## OJ1316_A04.115 (Os07g0647500 protein) in Oryza sativa

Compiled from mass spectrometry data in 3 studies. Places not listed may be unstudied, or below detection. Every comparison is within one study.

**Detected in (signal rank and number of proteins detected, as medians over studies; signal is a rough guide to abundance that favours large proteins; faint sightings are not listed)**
• seedling [no. 1600 of 4200 (1 study)]
• leaf [no. 2600 of 7700 (2 studies, 530 to 4700)]
• seed [no. 3700 of 6000 (1 study)]

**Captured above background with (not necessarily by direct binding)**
• pull-down from GPX1-overexpressing line vs wild type — pull-downs from native extracts of 2-week-old rice seedlings — 6.1-fold (n=3)